Proteins of hormone-naive CWR22 human prostate cancer orthografts in nude mice [1-328 of 2952]

Human CWR22 prostate cancer cells, derived from a primary tumour, were injected into the anterior prostate of male immunodeficient mice and grown as orthotopic tumours. Tumour lysates were mixed with a heavy-labelled cell-line standard, and only the unlabelled tumour signal assigned to human proteins is ranked here, so mouse stromal proteins are excluded.

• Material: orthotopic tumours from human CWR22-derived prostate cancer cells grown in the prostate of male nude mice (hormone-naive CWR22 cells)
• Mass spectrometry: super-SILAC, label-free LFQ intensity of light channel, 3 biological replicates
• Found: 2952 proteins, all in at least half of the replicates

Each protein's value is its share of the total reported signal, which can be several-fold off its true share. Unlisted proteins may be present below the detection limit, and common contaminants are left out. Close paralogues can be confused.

Symbol,Description,Amount (ppm)
FASN,Fatty acid synthase,77000
PRKDC,DNA-dependent protein kinase catalytic subunit,24000
KRT18,"Keratin, type I cytoskeletal 18",9200
FKBP5,Peptidyl-prolyl cis-trans isomerase FKBP5,8800
XRCC5,X-ray repair cross-complementing protein 5,8700
XRCC6,X-ray repair cross-complementing protein 6,7100
LDHA,L-lactate dehydrogenase A chain,7100
UQCRC2,"Cytochrome b-c1 complex subunit 2, mitochondrial",6300
PDIA4,Protein disulfide-isomerase A4,6200
HADHA,"Trifunctional enzyme subunit alpha, mitochondrial",6200
PARP1,Poly [ADP-ribose] polymerase 1,5900
DCXR,L-xylulose reductase,5600
LRPPRC,"Leucine-rich PPR motif-containing protein, mitochondrial",5400
TPI1,Triosephosphate isomerase,5300
CKB,Creatine kinase B-type,4900
VARS1,Valine--tRNA ligase,4700
CS,"Citrate synthase, mitochondrial",4700
EEF1A1,Elongation factor 1-alpha 1,4600
HSPD1,"60 kDa heat shock protein, mitochondrial",4500
PDIA3,Protein disulfide-isomerase A3,4500
DHX9,ATP-dependent RNA helicase A,4300
SORD,Sorbitol dehydrogenase,4300
HSPB1,Heat shock protein beta-1,4100
ALDOA,Fructose-bisphosphate aldolase A,3700
PRDX6,Peroxiredoxin-6,3400
GART,Trifunctional purine biosynthetic protein adenosine-3,3400
PTBP1,Polypyrimidine tract-binding protein 1,3300
ATP5F1C,"ATP synthase F(1) complex subunit gamma, mitochondrial",3200
IARS2,"Isoleucine--tRNA ligase, mitochondrial",3200
GSTM3,Glutathione S-transferase Mu 3,3200
HADHB,"Trifunctional enzyme subunit beta, mitochondrial",3100
CNDP2,Cytosolic non-specific dipeptidase,3100
MDH2,"Malate dehydrogenase, mitochondrial",3100
RPL18,Large ribosomal subunit protein eL18,3100
AHNAK,Neuroblast differentiation-associated protein AHNAK,3000
RPN1,Dolichyl-diphosphooligosaccharide--protein glycosyltransferase subunit 1,3000
RPL21,Large ribosomal subunit protein eL21,2900
IARS1,"Isoleucine--tRNA ligase, cytoplasmic",2900
NUP210,Nuclear pore membrane glycoprotein 210,2900
ECI1,"Enoyl-CoA delta isomerase 1, mitochondrial",2800
PEBP1,Phosphatidylethanolamine-binding protein 1,2800
ESYT1,Extended synaptotagmin-1,2800
GSR,"Glutathione reductase, mitochondrial",2800
LONP1,"Lon protease homolog, mitochondrial",2700
FH,"Fumarate hydratase, mitochondrial",2700
GOT2,"Aspartate aminotransferase, mitochondrial",2700
UQCRC1,"Cytochrome b-c1 complex subunit 1, mitochondrial",2700
ACLY,ATP-citrate synthase,2600
CANX,Calnexin,2600
HEL-S-103,Heat shock 70 kDa protein 1A/1B,2600
ECHS1,"Enoyl-CoA hydratase, mitochondrial",2600
CCT8,T-complex protein 1 subunit theta,2500
MYH9,Myosin-9,2500
PRDX2,Peroxiredoxin-2,2500
DECR1,"2,4-dienoyl-CoA reductase [(3E)-enoyl-CoA-producing], mitochondrial",2500
PGK1,Phosphoglycerate kinase 1,2500
HSD17B10,3-hydroxyacyl-CoA dehydrogenase type-2,2500
MARS1,"Methionine--tRNA ligase, cytoplasmic",2400
ALDH6A1,"Methylmalonate-semialdehyde/malonate-semialdehyde dehydrogenase [acylating], mitochondrial",2400
TMPO,"Lamina-associated polypeptide 2, isoform alpha",2400
ALDH9A1,4-trimethylaminobutyraldehyde dehydrogenase,2400
PGD,"6-phosphogluconate dehydrogenase, decarboxylating",2400
IDH1,Isocitrate dehydrogenase [NADP] cytoplasmic,2400
HSP90B1,Endoplasmin,2400
EPRS1,Bifunctional glutamate/proline--tRNA ligase,2300
IVD,"Isovaleryl-CoA dehydrogenase, mitochondrial",2200
ECH1,"Delta(3,5)-Delta(2,4)-dienoyl-CoA isomerase, mitochondrial",2200
ENO1,Alpha-enolase,2100
TUBB8,Tubulin beta-8 chain,2100
UGDH,UDP-glucose 6-dehydrogenase,2100
TRIM28,Transcription intermediary factor 1-beta,2100
TUFM,"Elongation factor Tu, mitochondrial",2100
MCCC2,"Methylcrotonoyl-CoA carboxylase beta chain, mitochondrial",2100
TAGLN2,Transgelin-2,2000
ACADVL,"Very long-chain specific acyl-CoA dehydrogenase, mitochondrial",2000
PRDX3,"Thioredoxin-dependent peroxide reductase, mitochondrial",2000
ECI2,Enoyl-CoA delta isomerase 2,2000
ACAT1,"Acetyl-CoA acetyltransferase, mitochondrial",2000
ATP5PO,"ATP synthase peripheral stalk subunit OSCP, mitochondrial",1900
CALR,Calreticulin,1900
GSTM2,Glutathione S-transferase Mu 2,1900
BCAT2,"Branched-chain-amino-acid aminotransferase, mitochondrial",1900
ETFB,Electron transfer flavoprotein subunit beta,1900
GAPDH,Glyceraldehyde-3-phosphate dehydrogenase,1900
FKBP4,Peptidyl-prolyl cis-trans isomerase FKBP4,1900
ATP5MG,"ATP synthase F(0) complex subunit g, mitochondrial",1900
ACTN4,Alpha-actinin-4,1800
NCL,Nucleolin,1800
H3-7,Histone H3-7,1800
HK1,Hexokinase-1,1800
P4HB,Protein disulfide-isomerase,1800
FARSB,Phenylalanine--tRNA ligase beta subunit,1700
CAT,Catalase,1700
HSPE1,"10 kDa heat shock protein, mitochondrial",1700
NT5DC3,5'-nucleotidase domain-containing protein 3,1700
LRRC59,Leucine-rich repeat-containing protein 59,1700
ISOC2,Isochorismatase domain-containing protein 2,1700
EPHX2,Bifunctional epoxide hydrolase 2,1700
ANXA5,Annexin A5,1600
ISG15,Ubiquitin-like protein ISG15,1600
COX4I1,"Cytochrome c oxidase subunit 4 isoform 1, mitochondrial",1600
NARS1,"Asparagine--tRNA ligase, cytoplasmic",1600
SLC12A2,Solute carrier family 12 member 2,1600
PRDX1,Peroxiredoxin-1,1600
MDC1,Mediator of DNA damage checkpoint protein 1,1600
CYB5R3,NADH-cytochrome b5 reductase 3,1600
APRT,Adenine phosphoribosyltransferase,1600
VGF,Neurosecretory protein VGF,1500
EEF2,Elongation factor 2,1500
HNRNPA0,Heterogeneous nuclear ribonucleoprotein A0,1500
PAICS,Bifunctional phosphoribosylaminoimidazole carboxylase/phosphoribosylaminoimidazole succinocarboxamide synthetase,1500
MAOA,Amine oxidase [flavin-containing] A,1500
NDRG1,Protein NDRG1,1400
LDHB,L-lactate dehydrogenase B chain,1400
SFXN1,Sideroflexin-1,1400
SND1,Staphylococcal nuclease domain-containing protein 1,1400
UBA6,Ubiquitin-like modifier-activating enzyme 6,1400
TTLL12,Tubulin--tyrosine ligase-like protein 12,1400
CKMT1A,"Creatine kinase U-type, mitochondrial",1400
RPL6,Large ribosomal subunit protein eL6,1400
ACSL3,Fatty acid CoA ligase Acsl3,1400
FDPS,Farnesyl pyrophosphate synthase,1400
HNRNPM,Heterogeneous nuclear ribonucleoprotein M,1400
ESD,S-formylglutathione hydrolase,1400
FECH,"Ferrochelatase, mitochondrial",1400
ACADM,"Medium-chain specific acyl-CoA dehydrogenase, mitochondrial",1400
NDUFA9,"NADH dehydrogenase [ubiquinone] 1 alpha subcomplex subunit 9, mitochondrial",1400
RDH11,Retinol dehydrogenase 11,1400
DPP7,Dipeptidyl peptidase 2,1300
GRHPR,Glyoxylate reductase/hydroxypyruvate reductase,1300
RNPEP,Aminopeptidase B,1300
ABHD11,sn-1-specific diacylglycerol lipase ABHD11,1300
AARS1,"Alanine--tRNA ligase, cytoplasmic",1300
PKM,Pyruvate kinase PKM,1300
NDUFB10,NADH dehydrogenase [ubiquinone] 1 beta subcomplex subunit 10,1300
SERPINB1,Leukocyte elastase inhibitor,1300
GGH,Gamma-glutamyl hydrolase,1300
UQCRFS1/UQCRFS1P1,"Cytochrome b-c1 complex subunit Rieske, mitochondrial",1300
ADH5,Alcohol dehydrogenase class-3,1300
RSL1D1,Ribosomal L1 domain-containing protein 1,1300
VDAC2,Non-selective voltage-gated ion channel VDAC2,1300
DYNC1H1,Cytoplasmic dynein 1 heavy chain 1,1300
SLC25A6,ADP/ATP translocase 3,1300
GLUD1/GLUD2,"Glutamate dehydrogenase 1, mitochondrial",1300
AIFM1,"Apoptosis-inducing factor 1, mitochondrial",1300
SPR,Sepiapterin reductase,1200
SFN,14-3-3 protein sigma,1200
GOT1,"Aspartate aminotransferase, cytoplasmic",1200
SSB,Lupus La protein,1200
GPX4,Phospholipid hydroperoxide glutathione peroxidase GPX4,1200
PNPT1,"Polyribonucleotide nucleotidyltransferase 1, mitochondrial",1200
PDIA6,Protein disulfide-isomerase A6,1200
CKAP4,Cytoskeleton-associated protein 4,1200
CYC1,"Cytochrome c1, heme protein, mitochondrial",1200
NDUFB9,NADH dehydrogenase [ubiquinone] 1 beta subcomplex subunit 9,1200
LMNB1,Lamin-B1,1200
TMT1A,Thiol S-methyltransferase TMT1A,1200
HADH,"Hydroxyacyl-coenzyme A dehydrogenase, mitochondrial",1200
PHGDH,D-3-phosphoglycerate dehydrogenase,1200
FKBP3,Peptidyl-prolyl cis-trans isomerase FKBP3,1100
DLST,"Dihydrolipoyllysine-residue succinyltransferase component of 2-oxoglutarate dehydrogenase complex, mitochondrial",1100
DECR2,"Peroxisomal 2,4-dienoyl-CoA reductase [(3E)-enoyl-CoA-producing]",1100
FARSA,Phenylalanine--tRNA ligase alpha subunit,1100
STOML2,"Stomatin-like protein 2, mitochondrial",1100
EEF1G,Elongation factor 1-gamma,1100
FAM162A,Protein FAM162A,1100
PFN1,Profilin-1,1100
C1QBP,"Complement component 1 Q subcomponent-binding protein, mitochondrial",1100
RNH1,Ribonuclease inhibitor,1100
ACAT2,"Acetyl-CoA acetyltransferase, cytosolic",1100
RPLP0,Large ribosomal subunit protein uL10,1100
CISD1,CDGSH iron-sulfur domain-containing protein 1,1100
DARS1,"Aspartate--tRNA ligase, cytoplasmic",1100
SERPINB6,Serpin B6,1100
NOP56,Nucleolar protein 56,1100
VDAC1,Non-selective voltage-gated ion channel VDAC1,1000
ABRACL,Costars family protein ABRACL,1000
MAGEA4,Melanoma-associated antigen 4,1000
UBA1,Ubiquitin-like modifier-activating enzyme 1,1000
MYBBP1A,Myb-binding protein 1A,1000
HSD17B12,Very-long-chain 3-oxoacyl-CoA reductase,1000
MIA3,Transport and Golgi organization protein 1 homolog,1000
HSD17B11,Estradiol 17-beta-dehydrogenase 11,1000
HDHD5,Haloacid dehalogenase-like hydrolase domain-containing 5,1000
RECQL,ATP-dependent DNA helicase Q1,1000
LARS1,"Leucine--tRNA ligase, cytoplasmic",1000
FOLH1/FOLH1B,Glutamate carboxypeptidase 2,1000
KARS1,Lysine--tRNA ligase,1000
ATP5PB,"ATP synthase peripheral stalk subunit b, mitochondrial",990
HMGB2,High mobility group protein B2,990
LMNB2,Lamin-B2,980
PGAM5,"Serine/threonine-protein phosphatase PGAM5, mitochondrial",980
PNP,Purine nucleoside phosphorylase,980
HSPA9,"Stress-70 protein, mitochondrial",980
S100P,Protein S100-P,980
PCNA,Proliferating cell nuclear antigen,980
LGALS4,Galectin-4,980
ME2,"NAD-dependent malic enzyme, mitochondrial",970
NAXE,NAD(P)H-hydrate epimerase,970
ANXA7,Annexin A7,970
HSP90AA1,Heat shock protein HSP 90-alpha,960
RPL4,Large ribosomal subunit protein uL4,960
HSD17B4,Peroxisomal multifunctional enzyme type 2,960
DARS2,"Aspartate--tRNA ligase, mitochondrial",960
AHSA1,Activator of 90 kDa heat shock protein ATPase homolog 1,950
CYCS,Cytochrome c,950
MCM5,DNA replication licensing factor MCM5,940
AK4,"Adenylate kinase 4, mitochondrial",940
B4DVJ0,Glucose-6-phosphate isomerase,930
OGDH,2-oxoglutarate dehydrogenase complex component E1,930
SLC25A3,Solute carrier family 25 member 3,930
DHCR7,7-dehydrocholesterol reductase,920
DLD,"Dihydrolipoyl dehydrogenase, mitochondrial",910
NDUFA10,"NADH dehydrogenase [ubiquinone] 1 alpha subcomplex subunit 10, mitochondrial",910
DSP,Desmoplakin,900
GARS1,Glycine--tRNA ligase,900
RPL3,Large ribosomal subunit protein uL3,890
SDHB,"Succinate dehydrogenase [ubiquinone] iron-sulfur subunit, mitochondrial",890
ECPAS,Proteasome adapter and scaffold protein ECM29,890
IGF2R,Cation-independent mannose-6-phosphate receptor,890
PTGES2,Prostaglandin E synthase 2,880
MCM2,DNA replication licensing factor MCM2,880
PPA1,Inorganic pyrophosphatase,880
RPA1,Replication protein A 70 kDa DNA-binding subunit,870
GSTK1,Glutathione S-transferase kappa 1,870
APEX1,DNA repair nuclease/redox regulator APEX1,870
FTH1,Ferritin heavy chain,870
CRYZ,Quinone oxidoreductase,870
NDUFS3,"NADH dehydrogenase [ubiquinone] iron-sulfur protein 3, mitochondrial",870
CORO1B,Coronin-1B,860
TSFM,"Elongation factor Ts, mitochondrial",860
RO60,RNA-binding protein RO60,840
TMED10,Transmembrane emp24 domain-containing protein 10,840
ACSL1,Long-chain-fatty-acid--CoA ligase 1,840
ANP32A,Acidic leucine-rich nuclear phosphoprotein 32 family member A,840
SRRM2,Serine/arginine repetitive matrix protein 2,840
NIPSNAP3A,Protein NipSnap homolog 3A,840
NHLRC2,NHL repeat-containing protein 2,830
TBCD,Tubulin-specific chaperone D,830
NDUFS2,"NADH dehydrogenase [ubiquinone] iron-sulfur protein 2, mitochondrial",830
SHMT2,"Serine hydroxymethyltransferase, mitochondrial",830
TMEM205,Transmembrane protein 205,830
H1-5,Histone H1.5,820
SLC25A4,ADP/ATP translocase 1,820
RANBP2,E3 SUMO-protein ligase RanBP2,820
PAFAH1B3,Platelet-activating factor acetylhydrolase IB subunit alpha1,820
TIMM44,Mitochondrial import inner membrane translocase subunit TIM44,820
ACAD9,"Complex I assembly factor ACAD9, mitochondrial",820
UBR4,E3 ubiquitin-protein ligase UBR4,810
SUCLG2,"Succinate--CoA ligase [GDP-forming] subunit beta, mitochondrial",810
ATAD3A,ATPase family AAA domain-containing protein 3A,800
CD9,CD9 antigen,800
CLU,Clusterin,800
MCM6,DNA replication licensing factor MCM6,800
GNL3,Guanine nucleotide-binding protein-like 3,800
PRPF19,Pre-mRNA-processing factor 19,800
MACROH2A1,Core histone macro-H2A.1,790
DDT/DDTL,D-dopachrome decarboxylase,790
ALDH18A1,Delta-1-pyrroline-5-carboxylate synthase,790
CRAT,Carnitine O-acetyltransferase,780
ERGIC1,Endoplasmic reticulum-Golgi intermediate compartment protein 1,780
AKR1A1,Aldo-keto reductase family 1 member A1,780
GSS,Glutathione synthetase,770
TPR,Nucleoprotein TPR,770
RRP12,RRP12-like protein,770
HACD3,Very-long-chain (3R)-3-hydroxyacyl-CoA dehydratase 3,770
MCM3,DNA replication licensing factor MCM3,770
EEF1E1,Eukaryotic translation elongation factor 1 epsilon-1,770
LMAN1,Protein ERGIC-53,770
NNT,"NAD(P) transhydrogenase, mitochondrial",760
SEC23B,Protein transport protein Sec23B,760
IDH2,"Isocitrate dehydrogenase [NADP], mitochondrial",760
PSMD13,26S proteasome non-ATPase regulatory subunit 13,750
HINT1,Adenosine 5'-monophosphoramidase HINT1,750
NAT1,Arylamine N-acetyltransferase 1,750
RCC1,Regulator of chromosome condensation,750
SCIN,Scinderin,750
PDCD11,Protein RRP5 homolog,750
IQGAP1,Ras GTPase-activating-like protein IQGAP1,740
MDH1,"Malate dehydrogenase, cytoplasmic",740
SCP2,Sterol carrier protein 2,740
PYCR1,"Pyrroline-5-carboxylate reductase 1, mitochondrial",740
H1-10,Histone H1.10,730
AHCY,Adenosylhomocysteinase,730
ABHD14B,Putative protein-lysine deacylase ABHD14B,730
HNRNPUL2,Heterogeneous nuclear ribonucleoprotein U-like protein 2,730
FDFT1,Squalene synthase,730
DBT,"Lipoamide acyltransferase component of branched-chain alpha-keto acid dehydrogenase complex, mitochondrial",730
BLVRB,Flavin reductase (NADPH),730
DDX1,ATP-dependent RNA helicase DDX1,720
TARS2,"Threonine--tRNA ligase, mitochondrial",720
ANP32B,Acidic leucine-rich nuclear phosphoprotein 32 family member B,720
DIAPH1,Protein diaphanous homolog 1,720
UMPS,Uridine 5'-monophosphate synthase,720
MAP1B,Microtubule-associated protein 1B,710
EIF2A,Eukaryotic translation initiation factor 2A,710
TLN1,Talin-1,710
NIPSNAP1,Protein NipSnap homolog 1,710
PDXK,Pyridoxal kinase,700
NDUFA5,NADH dehydrogenase [ubiquinone] 1 alpha subcomplex subunit 5,700
AKR7A2,Aflatoxin B1 aldehyde reductase member 2,700
GNAI2,Guanine nucleotide-binding protein G(i) subunit alpha-2,690
BANF1,Barrier-to-autointegration factor,690
RCC2,Protein RCC2,690
UBA2,SUMO-activating enzyme subunit 2,690
EMD,Emerin,690
SMCHD1,Structural maintenance of chromosomes flexible hinge domain-containing protein 1,690
NPEPPS,Puromycin-sensitive aminopeptidase,680
LETM1,Mitochondrial proton/calcium exchanger protein,680
LMAN2,Vesicular integral-membrane protein VIP36,680
ALDOC,Fructose-bisphosphate aldolase C,680
MCCC1,"Methylcrotonoyl-CoA carboxylase subunit alpha, mitochondrial",680
EIF3B,Eukaryotic translation initiation factor 3 subunit B,680
AIMP1,Aminoacyl tRNA synthase complex-interacting multifunctional protein 1,670
NUP205,Nuclear pore complex protein Nup205,670
NDUFS1,"NADH-ubiquinone oxidoreductase 75 kDa subunit, mitochondrial",670
ETFDH,"Electron transfer flavoprotein-ubiquinone oxidoreductase, mitochondrial",670
AK1,Adenylate kinase isoenzyme 1,670
PPIB,Peptidyl-prolyl cis-trans isomerase B,670
DDOST,Dolichyl-diphosphooligosaccharide--protein glycosyltransferase 48 kDa subunit,670
CPNE3,Copine-3,670
SLC25A13,"Electrogenic aspartate/glutamate antiporter SLC25A13, mitochondrial",660
MPI,Mannose-6-phosphate isomerase,660
PRDX5,"Peroxiredoxin-5, mitochondrial",660
SAE1,SUMO-activating enzyme subunit 1,660
IMPDH2,Inosine-5'-monophosphate dehydrogenase 2,660
LRRC47,Leucine-rich repeat-containing protein 47,660
COPE,Coatomer subunit epsilon,660

FASN stands out at the top, in line with the high lipogenic activity typical of prostate cancer, alongside the DNA-PK complex (PRKDC, XRCC5, XRCC6) and glycolytic enzymes such as LDHA and TPI1. The androgen-responsive co-chaperone FKBP5 also ranks very high, as expected in tumours grown in hosts with intact androgen levels.